# Rat INS-1E insulinoma cells after 24 hours of palmitate versus untreated

INS-1E cells are an insulin-secreting rat insulinoma line used to study how fatty acids harm β-cells. Palmitate, a saturated fatty acid, was supplied at 0.4 mM bound to fatty-acid-free albumin in low-serum medium, modelling the chronic fatty acid excess of type 2 diabetes. Cells after 24 hours of exposure are compared with cells harvested at the start.

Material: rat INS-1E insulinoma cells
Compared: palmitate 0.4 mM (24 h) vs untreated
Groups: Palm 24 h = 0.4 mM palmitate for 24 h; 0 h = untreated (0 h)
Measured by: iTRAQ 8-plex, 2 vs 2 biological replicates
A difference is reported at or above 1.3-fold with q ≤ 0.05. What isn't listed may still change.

Of 5719 proteins compared, 7 were higher and 57 lower in “Palm 24 h” than in “0 h”.

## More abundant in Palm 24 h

| Gene name | Description | Fold | Same direction in |
| --- | --- | --- | --- |
| Adipor2 | Protein Adipor2 | 6.6-fold | 2/2 |
| Tpm2 | Tropomyosin beta chain | 3.3-fold | 2/2 |
| Far1 | Fatty acyl-CoA reductase 1 | 2.7-fold | 2/2 |
| Plat | Tissue-type plasminogen activator | 2.3-fold | 2/2 |
| Diras2 | Protein Diras2 | 2.3-fold | 2/2 |
| Ech1 | Delta(3,5)-Delta(2,4)-dienoyl-CoA isomerase, mitochondrial | 2.1-fold | 2/2 |
| Seh1l | Protein Seh1l | 2-fold | 2/2 |

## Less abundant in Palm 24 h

| Gene | Protein name | Fold | Same direction in |
| --- | --- | --- | --- |
| Hmgcr | 3-hydroxy-3-methylglutaryl-coenzyme A reductase | 2.5-fold | 2/2 |
| LOC100359539 | Protein LOC100359539 | 2.2-fold | 2/2 |
| Cyp4v2 | Cytochrome P450 4V2 | 2.2-fold | 2/2 |
| Cdca5 | Protein Cdca5 | 2.2-fold | 2/2 |
| LOC100911204 | Protein LOC100911204 | 2-fold | 2/2 |
| Plk1 | Serine/threonine-protein kinase PLK1 | 1.9-fold | 2/2 |
| Cep72 | Protein Cep72 | 1.9-fold | 2/2 |
| Itpr1 | Inositol 1,4,5-trisphosphate receptor type 1 | 1.9-fold | 2/2 |
| Pbk | PDZ binding kinase | 1.9-fold | 2/2 |
| Tpx2 | Protein Tpx2 | 1.9-fold | 2/2 |
| Dhcr24 | Delta(24)-sterol reductase | 1.8-fold | 2/2 |
| Hmgcs1 | Hydroxymethylglutaryl-CoA synthase, cytoplasmic | 1.8-fold | 2/2 |
| Sh2d5 | Protein Sh2d5 | 1.8-fold | 2/2 |
| Gtse1 | Protein Gtse1 | 1.8-fold | 2/2 |
| Cdca8 | Borealin | 1.8-fold | 2/2 |
| Nusap1 | Nucleolar and spindle associated protein 1 (Predicted), isoform CRA_a | 1.8-fold | 2/2 |
| Fstl4 | Follistatin-like 4 (Predicted) | 1.8-fold | 2/2 |
| Dlgap5 | Dlgap5 protein | 1.7-fold | 2/2 |
| Kif20a | Kif20a protein | 1.7-fold | 2/2 |
| Incenp | Inner centromere protein (Predicted) | 1.7-fold | 2/2 |
| Arhgap11a | Protein Arhgap11a | 1.7-fold | 2/2 |
| Kif11 | Protein Kif11 | 1.7-fold | 2/2 |
| Fam83f | Protein Fam83f | 1.7-fold | 2/2 |
| Cdk1 | Cyclin-dependent kinase 1 | 1.7-fold | 2/2 |
| Plcxd3 | Protein Plcxd3 | 1.6-fold | 2/2 |
| Rims3 | Regulating synaptic membrane exocytosis 3, isoform CRA_a | 1.6-fold | 2/2 |
| Tacc3 | Protein Tacc3 | 1.6-fold | 2/2 |
| Nhsl2 | Protein Nhsl2 | 1.6-fold | 2/2 |
| Fam111a | Protein Fam111a | 1.6-fold | 2/2 |
| Cdc42ep4 | CDC42 effector protein (Rho GTPase binding) 4 (Predicted), isoform CRA_a | 1.6-fold | 2/2 |
| Pcsk1n | ProSAAS | 1.6-fold | 2/2 |
| Sorl1 | Protein Sorl1 | 1.5-fold | 2/2 |
| Kif22 | Kinesin-like protein KIF22 | 1.5-fold | 2/2 |
| RGD1309104 | Protein RGD1309104 | 1.5-fold | 2/2 |
| Gad1 | Glutamate decarboxylase 1 | 1.5-fold | 2/2 |
| Hmmr | Hyaluronan-mediated motility receptor | 1.5-fold | 2/2 |
| Nherf1 | Na(+)/H(+) exchange regulatory cofactor NHE-RF1 | 1.5-fold | 2/2 |
| Espn | Espin | 1.5-fold | 2/2 |
| Cdhr2 | Protein Cdhr2 | 1.5-fold | 2/2 |
| Prc1 | Protein Prc1 | 1.5-fold | 2/2 |
| Chdh | Choline dehydrogenase, mitochondrial | 1.5-fold | 2/2 |
| Mtmr10 | Protein Mtmr10 | 1.5-fold | 2/2 |
| LOC680039 | Protein LOC680039 | 1.5-fold | 2/2 |
| Fhod3 | Protein Fhod3 | 1.5-fold | 2/2 |
| Top2a | DNA topoisomerase 2 | 1.5-fold | 2/2 |
| RGD1306926 | Protein RGD1306926 | 1.5-fold | 2/2 |
| Nebl | Protein Nebl | 1.5-fold | 2/2 |
| LOC100912262 | Protein LOC100912262 | 1.5-fold | 2/2 |
| Matn2 | Protein Matn2 | 1.5-fold | 2/2 |
| Eepd1 | Endonuclease/exonuclease/phosphatase family domain-containing protein 1 | 1.4-fold | 2/2 |
| Tmx2 | Thioredoxin-related transmembrane protein 2 | 1.4-fold | 2/2 |
| Csrp2 | Cysteine and glycine-rich protein 2 | 1.4-fold | 2/2 |
| Mafa | Transcription factor MafA | 1.4-fold | 2/2 |
| Acaca | Acetyl-CoA carboxylase 1 | 1.4-fold | 2/2 |
| Kifc1 | Kinesin-like protein KIFC1 | 1.4-fold | 2/2 |
| Noct | Nocturnin | 1.4-fold | 2/2 |
| Nptxr | Neuronal pentraxin receptor | 1.4-fold | 2/2 |

Lipid-handling proteins rise, including adiponectin receptor 2, fatty acyl-CoA reductase 1 and the β-oxidation enzyme Ech1, while cholesterol synthesis enzymes (Hmgcr, Hmgcs1, Dhcr24) fall. A block of mitotic proteins, among them Plk1, Cdk1, Tpx2, Kif11, Incenp and borealin, is lower, indicating fewer dividing cells. The baseline is the 0 h sample rather than time-matched controls, so the move to low-serum medium may add to the drop in proliferation markers.